## Acbp4 (Acyl-CoA binding protein 4), Drosophila melanogaster

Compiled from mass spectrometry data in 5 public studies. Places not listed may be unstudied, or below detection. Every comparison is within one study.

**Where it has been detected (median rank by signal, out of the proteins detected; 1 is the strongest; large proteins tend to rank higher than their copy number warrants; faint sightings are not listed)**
prepupa [#170 of 6900 (1 study)]
larva [#250 of 5100 (2 studies, 220 to 280)]
midgut [#390 of 1900 (2 studies, 69 to 710)]

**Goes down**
P. entomophila infection (16 h) vs uninfected, in dissected guts of adult female Drosophila melanogaster: quantified only in female uninfected (n=5)